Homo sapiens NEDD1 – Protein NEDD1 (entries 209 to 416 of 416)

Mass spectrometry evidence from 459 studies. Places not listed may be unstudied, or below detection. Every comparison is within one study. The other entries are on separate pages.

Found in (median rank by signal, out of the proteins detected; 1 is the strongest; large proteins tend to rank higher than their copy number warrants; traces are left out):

  dermal microvascular endothelial cells | rank 3900 of 6700 (2 studies, 3200 to 4600)
  NCI-H2030 cells | rank 4200 of 7900 (1 study)
  medulloblastoma tumor | rank 4300 of 8300 (1 study)
  KM12C cells | rank 3900 of 6800 (1 study)
  bladder cancer cell lines | rank 3400 of 4900 (1 study)
  BT-20 cells | rank 4300 of 8100 (1 study)
  medulloblastoma | rank 4200 of 7700 (2 studies, 4200 to 4300)
  T cells | rank 3400 of 4900 (2 studies, 3100 to 3700)
  A2780 cells | rank 4200 of 7600 (2 studies, 3600 to 4800)
  HAP1 cells | rank 4100 of 7100 (9 studies, middle half 2700 to 4300)
  iPSC-derived midbrain progenitor cells | rank 4000 of 6700 (1 study)
  synovial membrane | rank 4100 of 7000 (1 study)
  HCT-15 cells | rank 3600 of 5400 (1 study)
  tumor pericytes | rank 3600 of 5600 (1 study)
  SW480 cells | rank 4200 of 7400 (4 studies, 3100 to 5300)
  PANC-1 cells | rank 4500 of 8200 (2 studies, 4200 to 4700)
  colon organoids | rank 4200 of 7500 (1 study)
  mobilized peripheral blood CD34+ cells | rank 4500 of 8300 (1 study)
  memory T cells | rank 3700 of 5500 (1 study)
  TT cells | rank 4500 of 8100 (1 study)
  articular chondrocytes | rank 4200 of 7200 (1 study)
  neural progenitor cells | rank 4200 of 7300 (3 studies, 3300 to 4900)
  CD4+ T cells | rank 4400 of 7700 (2 studies, 4300 to 4400)
  ML-2 cells | rank 3800 of 5800 (1 study)
  aortic endothelial cells | rank 3900 of 6100 (2 studies, 2300 to 5500)
  differentiated neural progenitor cells | rank 3800 of 5900 (1 study)
  OVCAR-8 cells | rank 4100 of 6600 (1 study)
  LPS141 cells | rank 4100 of 6600 (1 study)
  MDA-MB-231-LM2 cells | rank 3700 of 5600 (1 study)
  cultured cancer cells | rank 4600 of 8300 (1 study)
  DLD-1 cells | rank 4500 of 7800 (4 studies, 1800 to 4900)
  A549 cells (Homo sapiens with Influenza A virus) | rank 4700 of 8800 (2 studies, 4400 to 5100)
  293T cells (Homo sapiens with Severe acute respiratory syndrome coronavirus 2) | rank 4400 of 7600 (1 study)
  lung tumor | rank 4100 of 6600 (2 studies, 3900 to 4300)
  melanoma cells | rank 4400 of 7400 (1 study)
  293T cells | rank 4400 of 7600 (1 study)
  OCI-AML5 cells | rank 3900 of 5900 (1 study)
  NB4 cells | rank 3900 of 6000 (1 study)
  valve interstitial cells | rank 4400 of 7600 (1 study)
  Huh7 cells | rank 4600 of 8200 (5 studies, 3900 to 5900)
  HUVEC | rank 4700 of 8500 (3 studies, 4100 to 5800)
  iPSC-derived retinal pigment epithelium | rank 4400 of 7600 (1 study)
  OECM-1 cells | rank 4200 of 6700 (1 study)
  KYSE-270 cells | rank 4700 of 8300 (1 study)
  AML cells | rank 3900 of 5700 (2 studies, 3300 to 4500)
  HMC3 cells | rank 4700 of 8100 (2 studies, 4500 to 4800)
  colorectal cancer organoids | rank 4100 of 6300 (2 studies, 3800 to 4500)
  THP-1 cells | rank 4100 of 6200 (3 studies, 2400 to 4500)
  BT-474 cells | rank 4700 of 8000 (2 studies, 4200 to 5100)
  patient-derived tumoroids | rank 4300 of 6600 (1 study)
  MV4-11 cells | rank 4800 of 8400 (2 studies, 4000 to 5700)
  hESC-derived organoids | rank 4500 of 7200 (1 study)
  NCI-H292 cells | rank 4100 of 6000 (1 study)
  NB1 cells | rank 4800 of 8300 (2 studies, 4400 to 5300)
  SW1990 cells | rank 4400 of 7000 (1 study)
  LP-1 cells | rank 4800 of 8100 (1 study)
  kidney tubulointerstitium | rank 4400 of 6800 (1 study)
  dermal fibroblasts | rank 4600 of 7500 (2 studies, 4200 to 5000)
  pancreatic neuroendocrine neoplasm | rank 4500 of 7000 (1 study)
  CD8+ CAR-T cells | rank 4300 of 6400 (1 study)
  gastric cancer cell lines | rank 4700 of 7500 (1 study)
  LNCaP cells | rank 4700 of 7700 (2 studies, 4200 to 5300)
  endothelial colony forming cells | rank 4900 of 8300 (1 study)
  jejunal enteroids | rank 4400 of 6700 (1 study)
  H460 cells | rank 4400 of 6500 (1 study)
  enteroids | rank 4300 of 6300 (1 study)
  Mast97 cells | rank 5100 of 8700 (1 study)
  OPM-2 cells | rank 5000 of 8100 (1 study)
  HepG2 cells | rank 5000 of 8200 (5 studies, 2900 to 5500)
  liver sinusoidal endothelial cells | rank 4600 of 6800 (1 study)
  leukemic stem/progenitor cells | rank 4900 of 7800 (1 study)
  NCI-H660 cells | rank 5400 of 9500 (1 study)
  cholangiocytes | rank 4800 of 7500 (1 study)
  lung | rank 5500 of 9800 (2 studies, 5000 to 6100)
  H1299 cells | rank 4900 of 7500 (2 studies, 4800 to 5000)
  SU.86.86 cells | rank 5100 of 7900 (1 study)
  colon goblet cells | rank 4700 of 6800 (1 study)
  PSN1 cells | rank 5400 of 8900 (1 study)
  lentoid bodies | rank 5400 of 8700 (1 study)
  SK-MEL-2 cells | rank 5200 of 8000 (1 study)
  MEL202 R625G-DEG cells | rank 5100 of 7900 (1 study)
  Huh7 cells (Homo sapiens with Severe acute respiratory syndrome coronavirus 2) | rank 5000 of 7600 (1 study)
  OV81.2 cells | rank 4900 of 7200 (1 study)
  SaOS-2 cells | rank 4900 of 7000 (1 study)
  head and neck squamous cell carcinoma tumor | rank 5600 of 9200 (1 study)
  brain endothelial cells | rank 5400 of 8500 (1 study)
  NCI-H1975 cells | rank 5300 of 7900 (1 study)
  cardiac endothelial cells | rank 5400 of 8400 (1 study)
  MAST109 cells | rank 5600 of 8700 (1 study)
  ovarian tumor | rank 5100 of 7300 (1 study)
  KCNR cells | rank 5700 of 8700 (1 study)
  lung endothelial cells | rank 5800 of 8500 (1 study)
  kidney endothelial cells | rank 5800 of 8500 (1 study)
  colorectal tumor | rank 6300 of 10000 (1 study)

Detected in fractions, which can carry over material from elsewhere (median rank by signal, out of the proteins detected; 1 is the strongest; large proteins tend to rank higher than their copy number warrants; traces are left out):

  KE-37 cells, centrosomes | rank 100 of 3000 (1 study)
  fibroblasts, organelles (Homo sapiens with Murine respirovirus) | rank 1100 of 6700 (1 study)
  fibroblasts, organelles | rank 1200 of 6700 (1 study)

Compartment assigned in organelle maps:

  ribosome | Flp-In 293 cells, U2OS cells, SGBS adipocytes, CFBE41o- cells
  cytosol, including cytoskeleton | HCC827 cells, NCI-H322 cells

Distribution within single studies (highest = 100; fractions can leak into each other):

  LCC2 cells 100, MCF7 cells 82, HCC1187 cells 71, SK-BR-3 cells 70, down to HCC1569 cells 56
  foreskin fibroblasts 100, embryoid bodies 72, embryonic stem cells 52
  COR-L24 cells 100, TT cells 42, KYSE-270 cells 35, SU.86.86 cells 25
  RPE1 cells 100, U2OS cells 60, HCT116 cells 59, HEK293T cells 43
  SNU-387 cells 100, PH5CH hepatocytes 96, SNU-182 cells 89, PLC/PRF/5 cells 85, down to HuH-1 cells 36
  A431 cells 100, LPS141 cells 85, BLM cells 55, SK-MEL-147 cells 55, down to K562 cells 29
  Panc 10.05 cells 100, HPAC cells 36, AsPC-1 cells 28, MIA PaCa-2 cells 27, down to SW1990 cells 14
  PH5CM-LTb1 cells 100, SNU-387 cells 99, PH5CH-LTm cells 99, PH5CH cells 94, down to HuH-1 cells 36

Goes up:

  human 22Rv1 prostate cancer cells vs human RWPE-1 benign prostate epithelial cells | 22Rv1 prostate cancer cells vs benign RWPE-1 cells, both in MEM | 1.5x (n=3)
  human Calu-3 cells | SARS-CoV-2 infection (24 h) vs mock | 1.5x (n=3)
  human neocortex-derived neuroepithelial stem cell cultures | 60 days of differentiation vs undifferentiated stem cells | 1.6x (n=3)
  human neocortex-derived neuroepithelial stem cell cultures | 120 days of differentiation vs undifferentiated stem cells | 1.7x (n=2)
  embryoid bodies differentiated from human H9 embryonic stem cells vs human H9 embryonic stem cells | embryoid body differentiation vs undifferentiated stem cells | 1.5x (n=3)
  embryoid bodies differentiated from human HS980 embryonic stem cells vs human HS980 embryonic stem cells | embryoid body differentiation vs undifferentiated stem cells | 1.4x (n=3)
  human HEK293 cells | MRPS27 knockout vs wild type | 2x (n=4)
  human HEK293 cells | MRPS31 knockout vs wild type | 2.4x (n=4)
  human hematopoietic stem cells cultured ex vivo | day 11 vs day 7 of culture | quantified only in Day 11 (n=4)
  H9 human embryonic stem cells differentiating into induced neurons by NGN2 induction | day 1 vs day 0 of neuronal differentiation | 1.3x (n=2)
  H9 human embryonic stem cells differentiating into induced neurons by NGN2 induction | day 2 vs day 0 of neuronal differentiation | 1.4x (n=2)
  human induced pluripotent stem cells differentiated into keratinocytes in culture | passage 0 vs day 17 of differentiation | 2x (n=5)
  early-stage non-small cell lung cancer tumours | large cell neuroendocrine carcinoma vs adenocarcinoma | 1.5x (n=10)
  in vitro polarized macrophages derived from blood monocytes of healthy donors | M1 polarization (LPS + IFN-gamma) vs M2 polarization (IL-4 + IL-13) | quantified only in M1 macrophages (n=3)
  human PC3 prostate cancer cells vs human RWPE-1 benign prostate epithelial cells | PC3 prostate cancer cells vs benign RWPE-1 cells, both in MEM | 2x (n=3)
  laser-microdissected cells from formalin-fixed prostate tissue of a patient with signet ring cell carcinoma | signet ring carcinoma cells vs non-cancerous epithelial cells | 1.7x (n=3)
  human pluripotent stem cells differentiating into cerebral organoids | 8 days vs 0 min of differentiation | 1.5x (n=4)
  PMA-differentiated human THP-1 macrophages | MVA infection (12 h) vs mock-infected (12 h) | 1.4x (n=2)
  PMA-differentiated human THP-1 macrophages | MVA infection with cytosine arabinoside (12 h) vs mock-infected (12 h) | 1.4x (n=2)

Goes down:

  human 1BR3-hTERT immortalized fibroblasts | 6 Gy irradiation (48 h) vs untreated, in PBRM1 knockout cells | 1.6x (n=2)
  human A375 melanoma cells | CR-1-31-B (10 nM, 36 h) vs DMSO | 1.6x (n=4)
  human A549 lung adenocarcinoma cells | bleomycin (60 ug/mL, 72 h) vs DMSO control | 1.5x (n=5)
  human A549-ACE2 cells | tubercidin vs DMSO, SARS-CoV-2 infected | 1.5x (n=4)
  brain organoids derived from human induced pluripotent stem cells | prototypic OROV BeAn infection vs mock | 1.6x (n=3)
  10-week cortical organoids differentiated from human induced pluripotent stem cells vs human induced pluripotent stem cells (UCLiOO017-A-1 line) | cortical organoids (IDMA medium) vs undifferentiated iPSCs | 21x (n=3)
  human neural stem cells differentiated in culture for 14 days vs human neural stem cells in culture | 14 days of differentiation (PBS) vs undifferentiated | 1.6x (n=3)
  adipocytes differentiated in culture from stromal vascular fraction cells of human subcutaneous adipose tissue | rosiglitazone vs solvent control | 1.8x (n=7)
  human EW-7 Ewing sarcoma cells with doxycycline-inducible EWSR1-FLI1 shRNA | doxycycline-induced EWSR1-FLI1 knockdown vs untreated | 1.8x (n=3)
  human GSC456 glioblastoma stem cells | YRDC knockdown vs control knockdown, both in high threonine medium | 1.3x (n=4)
  human HMC3 microglial cells | narciclasine (24 h) vs DMSO | 1.9x (n=3)
  human HMC3 microglial cells | Torin2 (24 h) vs DMSO | 1.6x (n=3)
  NP-40-insoluble fraction of human IMR90 lung fibroblasts | replicative senescent vs proliferative | 1.6x (n=4)
  total lysate of human IMR90 lung fibroblasts | replicative senescent vs proliferative | 1.5x (n=4)
  proliferative early-passage human IMR90 lung fibroblasts | Inflachromene (5 days) vs untreated | 2.7x (n=3)
  proliferative early-passage human IMR90 lung fibroblasts | serum starvation (0.01% FBS, 1 day) vs complete medium | 1.6x (n=3)
  human iPSC-derived cells carrying doxycycline-inducible NGN2, cultured feeder-free | day 7 of neuronal induction vs undifferentiated iPSCs | 3.5x (n=3)
  human iPSC-derived cells carrying doxycycline-inducible NGN2, cultured feeder-free | day 14 of neuronal induction vs undifferentiated iPSCs | 2.4x (n=3)
  human KOLF2.1J iPSCs differentiated into neurons in culture | day 7 of neuronal differentiation vs undifferentiated iPSCs | 4.9x (n=5)
  human KOLF2.1J iPSCs differentiated into neurons in culture | day 10 of neuronal differentiation vs undifferentiated iPSCs | 11x (n=5)
  human KOLF2.1J iPSCs differentiated into neurons in culture | day 14 of neuronal differentiation vs undifferentiated iPSCs | 5.7x (n=5)
  human KOLF2.1J iPSCs differentiated into neurons in culture | day 28 of neuronal differentiation vs undifferentiated iPSCs | quantified only in day 0 (n=5)
  human Ff-I01 iPSCs differentiated into hepatocyte-like cells in 2D culture | day 7 of differentiation vs day 0 iPSCs | 1.9x (n=3)
  human Ff-I01 iPSCs differentiated into hepatocyte-like cells in 2D culture | day 9 of differentiation vs day 0 iPSCs | 1.9x (n=3)
  human Ff-I01 iPSCs differentiated into hepatocyte-like cells in 2D culture | day 11 of differentiation vs day 0 iPSCs | 2x (n=3)
  human Ff-I01 iPSCs differentiated into hepatocyte-like cells in 2D culture | day 13 of differentiation vs day 0 iPSCs | 2.9x (n=3); this study has 2 more such comparisons
  human jejunal enteroids derived from adult stem cells | apical-out suspension culture vs Matrigel culture, both in differentiation medium for 6 days | 8.4x (n=4)
  immortalized human KM155C25 skeletal muscle satellite cells | differentiation day 2 (48 h) vs proliferating myoblasts (day -1) | 1.4x (n=3)
  immortalized human KM155C25 skeletal muscle satellite cells | differentiation day 3 (72 h) vs proliferating myoblasts (day -1) | 1.6x (n=3)
  immortalized human KM155C25 skeletal muscle satellite cells | differentiation day 4 (96 h) vs proliferating myoblasts (day -1) | 1.6x (n=3)
  human LNCaP cells grown in charcoal-stripped serum medium | 10 nM R1881 vs ethanol vehicle | 1.9x (n=3)
  human LUHMES cells differentiated towards neurons in culture | day 15 of differentiation vs day 0, wild type | 1.8x (n=3)
  human PaTu-8902 pancreatic cancer cells | 500 nM brequinar (7 days) vs DMSO | 1.3x (n=3)
  human PC-3 prostate cancer cells | β-boswellic acid (50 µM, 48 h) vs untreated | 1.5x (n=3)
  human ReNcell neural stem cells differentiated into neurons | day 18 vs day 0 of neuronal induction, 2D culture | 1.3x (n=2)
  human ReNcell neural stem cells differentiated into neurons | day 18 vs day 0 of neuronal induction, 3D culture | 1.4x (n=2)
  human SH-SY5Y neuroblastoma cells | differentiated vs undifferentiated, wild type | 1.5x (n=3)
  human SH-SY5Y neuroblastoma cells | differentiation for 10 days vs undifferentiated, wild type | 1.7x (n=3)
  human U937 promonocytic cells | DON plus prostratin vs untreated | 1.4x (n=3)
  human UM-Chor1 chordoma cells expressing Cas9 | TBXT-inhibiting DARPin D4 vs control DARPin E3_5, both with non-targeting sgRNA | 1.8x (n=3)
  human UM-Chor1 chordoma cells expressing Cas9 | TBXT-inhibiting DARPin D4 vs control DARPin E3_5, both with IGFBP3 knockout | 1.9x (n=3)
  human WI-38 fibroblast cells | aging vs control | 2.8x

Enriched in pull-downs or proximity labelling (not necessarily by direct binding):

  glutathione-Sepharose pull-downs from human 293T cell lysate | GST-Spike tail (1237-1273) pull-down vs GST alone | quantified only in Full tail (n=3)
  anti-HA pull-downs from human A549 cells expressing HA-tagged viral proteins | HA-SARS-CoV-2 ORF3 pull-down vs control pull-down | quantified only in SARS2 ORF3 (n=4)
  anti-HA pull-downs from human cultured cells arrested in mitosis with nocodazole and treated with BI-2536 | PLK1-3HA pull-down vs control pull-down | 8.9x (n=6)
  BioID proximity-labeling pull-downs from human Flp-In T-REx 293 cells | BirA-ADAR1 p150 vs BirA-GFP, untreated | quantified only in p150 untreated (n=3)
  BioID proximity-labeling pull-downs from human Flp-In T-REx 293 cells | BirA-ADAR1 p150 vs BirA-GFP, both interferon alpha 2a treated | quantified only in p150 IFN (n=3)
  BioID proximity-labeling pull-downs from human Flp-In T-REx 293 cells | BirA-ADAR1 p150 EAA mutant vs BirA-GFP, both interferon alpha 2a treated | quantified only in p150 EAA IFN (n=3)
  streptavidin pull-downs of biotinylated proteins from human HEK293 cells expressing BioID2 fusions | nsp1-BioID2 pull-down vs BioID2-HA control pull-down | quantified only in nsp1-BioID2 (n=2)
  streptavidin pull-downs of biotinylated proteins from human HEK293 (Flp-In T-REx) cells expressing PSMA4-miniTurbo vs streptavidin pull-downs of biotinylated proteins from human HEK293 (Flp-In T-REx) cells expressing miniTurbo alone | PSMA4-miniTurbo pull-down vs miniTurbo-only control pull-down, both untreated | 2.4x (n=4)
  streptavidin pull-downs of biotinylated proteins from human HEK293 DPP9 knockout Flp-In T-REx cells | HA-miniTurboID-DPP9 S730A pull-down vs cells without bait, both with thapsigargin | 5.6x (n=2)
  streptavidin pull-downs from human HEK293T (Flp-In T-REx 293) cells with tetracycline-induced expression of the biotin ligase BirA*, grown with biotin | PSMA4-BirA* pull-down vs BirA* alone | 3x (n=4)
  RNA-binding protein pull-downs from human Jurkat T cells co-incubated with EVs from RBE cells | EV RNA-tagged pull-down vs control, 3 h co-incubation | quantified only in EV RNA 3 h (n=3)
  RNA-binding protein pull-downs from human Jurkat T cells co-incubated with EVs from RBE cells | EV RNA-tagged pull-down vs control, 5 h co-incubation | quantified only in EV RNA 5 h (n=3)
  streptavidin pull-downs of biotin-labelled proteins from MALT1-knockout Jurkat cells reconstituted with UltraID constructs | UltraID-MALT1 wild type vs UltraID-P2A-MALT1 control | quantified only in UltraID-MALT1 wt (n=3)
  streptavidin BioID pull-downs from human LX-2 hepatic stellate cells | BirA-YAP pull-down vs BirA empty | 2.2x (n=3)
  streptavidin BioID pull-downs from human LX-2 hepatic stellate cells | BirA-TAZ pull-down vs BirA empty | 2.3x (n=3)
  streptavidin pull-downs of biotinylated proteins from human RKO cells expressing TurboID-TRIM52 vs streptavidin pull-downs of biotinylated proteins from human RKO cells expressing TurboID-EGFP | TurboID-TRIM52 pull-down vs TurboID-EGFP pull-down, both untreated | quantified only in TRIM52 untreated (n=3)

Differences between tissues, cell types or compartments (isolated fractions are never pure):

  Homo sapiens | foreskin fibroblasts vs H9 embryonic stem cells | 1.6x higher (n=3)
  Homo sapiens | foreskin fibroblasts vs HS980 embryonic stem cells | 1.9x higher (n=3)
  Homo sapiens | HepG2 cells vs PH5CH hepatocytes | 2.1x lower (n=3)

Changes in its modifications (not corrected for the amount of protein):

  S325 phosphorylation (Q8NHV4): human cardiac myocytes (HCM) in culture | 10% serum (10 min) vs untreated | 3.8x higher (n=4)
  S397 phosphorylation (Q8NHV4): human OE19 oesophageal adenocarcinoma cells | lapatinib (24 h) vs DMSO | 2.2x lower (n=3)
  S411 phosphorylation (Q8NHV4): human BL-2 Burkitt lymphoma cells | 30 min anti-IgM stimulation vs unstimulated, both with DMSO solvent | 3.3x higher (n=2)
  S411 phosphorylation (Q8NHV4): human BT-474 cells | 10% serum (10 min) vs untreated | 1.7x higher (n=4)
  S411 phosphorylation (Q8NHV4): human DLD-1 cells | 10% serum (10 min) vs untreated | 29x higher (n=4)
  S411 phosphorylation (Q8NHV4): human HaCaT cells | 10% serum (10 min) vs untreated | 3x higher (n=4)
  S411 phosphorylation (Q8NHV4): human HCT116 cells | Salmonella infection (30 min) vs uninfected | 9.2x higher (n=3)
  S411 phosphorylation (Q8NHV4): human HCT116 cells | Salmonella infection (2 h) vs uninfected | 3.9x higher (n=3)
  S411 phosphorylation (Q8NHV4): human HCT116 cells | Salmonella infection for 2 h vs 30 min | 2.2x lower (n=3)
  S411 phosphorylation (Q8NHV4): human ML-1 cells | 10% serum (10 min) vs untreated | 35x higher (n=4)
  S411 phosphorylation (Q8NHV4): human PANC-1 pancreatic carcinoma cells | vvDD-IL2 vaccinia virus infection vs mock | 2.8x higher (n=4)
  S411 phosphorylation (Q8NHV4): human retinal pigment epithelial cells | USP7 inhibitor (2 h) vs untreated | 2.2x higher (n=3)
  S411 phosphorylation (Q8NHV4): human retinal pigment epithelial cells | USP7 inhibitor (4 h) vs untreated | 3.2x higher (n=2)
  S411 phosphorylation (Q8NHV4): human skin-derived mast cells cultured from skin | SCF (8 min) vs untreated | quantified only in SCF 8 min (n=3)
  S493 phosphorylation (Q8NHV4): human retinal pigment epithelial cells | USP7 inhibitor (2 h) vs untreated | 1.8x higher (n=3)
  S493 phosphorylation (Q8NHV4): human retinal pigment epithelial cells | USP7 inhibitor (4 h) vs untreated | 2x higher (n=2)
  S493 phosphorylation (Q8NHV4): human retinal pigment epithelial cells | okadaic acid vs untreated | 2.1x higher (n=3)
  S516 phosphorylation (Q8NHV4): human NCI-H358 lung cancer cells | MRTX1257 (72 h) vs DMSO | 1.3x lower (n=4)
  S516 phosphorylation (Q8NHV4): human OVCAR5 ovarian cancer cells | cisplatin for 24 h vs untreated, V5-CT45 cells | 1.5x lower (n=4)
  S516 phosphorylation (Q8NHV4): human retinal pigment epithelial cells | okadaic acid vs untreated | 1.4x lower (n=3)
  T401 phosphorylation (Q8NHV4): human ML-1 cells | 10% serum (10 min) vs untreated | 2.6x lower (n=4)